**Escherichia coli Serine hydroxymethyltransferase (glyA)**

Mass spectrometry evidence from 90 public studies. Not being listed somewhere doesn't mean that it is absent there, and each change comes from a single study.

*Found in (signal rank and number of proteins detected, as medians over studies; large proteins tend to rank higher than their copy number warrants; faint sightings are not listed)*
• biofilm	#87 of 2100 (2 studies, 81 to 93)
• cultured cells	#82 of 1600 (72 studies, middle half 34 to 130)
• cultured cells (Escherichia coli with Piromyces finnis)	#110 of 1600 (1 study)
• adhered cells	#91 of 1000 (1 study)
• cultured cells (Escherichia coli with Eggerthella lenta)	#120 of 1300 (1 study)
• cultured cells (Escherichia coli with Escherichia virus T7)	#170 of 2700 (1 study)
• cultured cells (Escherichia coli with Escherichia phage hildybeyeler)	#160 of 2400 (1 study)
• SNU-C5 cells (Homo sapiens with Escherichia coli)	#1500 of 9100 (1 study)

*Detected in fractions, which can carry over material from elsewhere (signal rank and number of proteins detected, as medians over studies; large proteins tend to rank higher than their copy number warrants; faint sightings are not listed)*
• culture medium (Escherichia phage lambda with Escherichia coli)	#32 of 1500 (1 study)
• cultured cells, OOPS interphase	#30 of 1100 (1 study)
• cultured cells, soluble fraction	#48 of 2100 (1 study)
• cultured cells, protein aggregates	#54 of 2400 (1 study)
• cultured cells, cell surface	#64 of 700 (1 study)
• cultured cells, Tris-soluble fraction	#74 of 830 (1 study)
• colony biofilm, outer membrane and extracellular matrix	#80 of 610 (1 study)
• cultured cells, inclusion bodies	#130 of 1100 (1 study)
• cultured cells, 50S ribosomal subunits	#100 of 560 (1 study)
• cultured cells, insoluble fraction	#200 of 1900 (3 studies, 100 to 240)
• cultured cells, 20S particles	#170 of 1100 (1 study)
• cultured cells, extracellular vesicles	#170 of 750 (1 study)
• cultured cells, ribosomes	#170 of 660 (1 study)
• cultured cells, soluble high molecular weight fraction	#280 of 1800 (1 study)
• cultured cells, 30S ribosomal particles	#300 of 1000 (1 study)

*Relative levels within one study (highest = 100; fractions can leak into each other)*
• fractions of cultured cells: membrane vesicles, gradient fraction 11 100, membrane vesicles, gradient fraction 10 90, membrane vesicles 88, membrane vesicles, gradient fraction 8 82, down to membrane vesicles, gradient fraction 3 49
• fractions of cultured cells: Tris-soluble fraction 100, Tris/Triton X-100-soluble fraction 1

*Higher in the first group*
• Escherichia coli K-12 DH5α cells grown in M9LB medium; exponential phase vs lag phase: 1.6x (n=3)
• OOPS interphase (protein-RNA adducts) from UV-cross-linked Escherichia coli K-12 DH5α cells grown in M9LB medium; exponential phase vs lag phase: 1.5x (n=3)
• OOPS interphase (protein-RNA adducts) from UV-cross-linked Escherichia coli cells; RNase digestion vs no RNase: 1.5x (n=4)
• Escherichia coli BW25113 cells grown in Mueller Hinton broth, exponential phase; tolC ybjP double deletion vs wild type, exponential phase: 1.5x (n=3)
• human SNU-C5 colorectal cancer cells; EPEC-0 infection (2 h) vs uninfected: 10x (n=2)
• human SNU-C5 colorectal cancer cells; EPEC-1 infection (2 h) vs uninfected: 46x (n=2)
• human SNU-C5 colorectal cancer cells; EPEC-2 infection (2 h) vs uninfected: 37x (n=2)
• human SNU-C5 colorectal cancer cells; EPEC-1 TirAA infection (2 h) vs uninfected: 54x (n=2)

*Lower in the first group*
• Escherichia coli clinical strain B36 cells; human serum vs RPMI medium, 2 h: 2.7x (n=6)
• Escherichia coli clinical strain MS14384 cells; human serum vs RPMI medium, 2 h: 2.4x (n=6)
• Escherichia coli clinical strain MS14387 cells; human serum vs RPMI medium, 2 h: 2.5x (n=6)
• Escherichia coli K-12 MG1655 cells grown in Gutnick minimal medium and nitrogen-starved for 24 h; sdsR deletion vs wild type: 1.7x (n=3)
• Escherichia coli ATCC 25922 grown to early stationary phase in Mueller-Hinton broth; nitroxoline-resistant mutant M10 vs wild type: 2.2x (n=4)
• Escherichia coli K-12 MG1655 cultures; 5x rnpA49 amplification vs rnpA49 parent, both at 40 C: 1.3x (n=2)

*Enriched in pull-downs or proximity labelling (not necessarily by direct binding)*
• probe-labelled proteins enriched from live Escherichia coli K12 ΔpdxJ cells; PL4 probe enrichment vs DMSO: 4.5x (n=3)
• probe-labelled proteins enriched from live Escherichia coli K12 ΔpdxJ cells; PL5 probe enrichment vs DMSO: 3.1x (n=3)
• probe-labelled proteins enriched from live Escherichia coli K12 ΔpdxJ cells; PL7 probe enrichment vs DMSO: 3.5x (n=3)
• probe-labelled proteins enriched from live Escherichia coli K12 ΔpdxJ cells; PL8 probe enrichment vs DMSO: 4.4x (n=3)

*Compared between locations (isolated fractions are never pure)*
• Escherichia coli K-12 MG1655 cells grown in LB to early stationary phase; Tris/Triton X-100-soluble fraction vs Tris-soluble fraction: 81x lower (n=3)